**RNA polymerase II associated protein 3 (RPAP3), Sus scrofa [A0A287B0E7]**

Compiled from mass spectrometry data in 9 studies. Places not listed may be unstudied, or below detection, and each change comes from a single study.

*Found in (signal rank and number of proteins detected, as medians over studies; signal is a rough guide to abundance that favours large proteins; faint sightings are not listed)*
oocytes: no. 630 of 1700 (1 study)
pituitary gland: no. 2100 of 6400 (1 study)
anterior pituitary cells: no. 2400 of 6400 (1 study)
pancreatic ductal organoids: no. 2700 of 8300 (1 study)
pancreas: no. 3300 of 6500 (2 studies, 3200 to 3300)
left ventricle: no. 3000 of 5000 (1 study)
right ventricle: no. 3300 of 5000 (1 study)
left atrium: no. 3400 of 5200 (1 study)
longissimus dorsi muscle: no. 3400 of 5100 (1 study)
liver: no. 3800 of 5600 (1 study)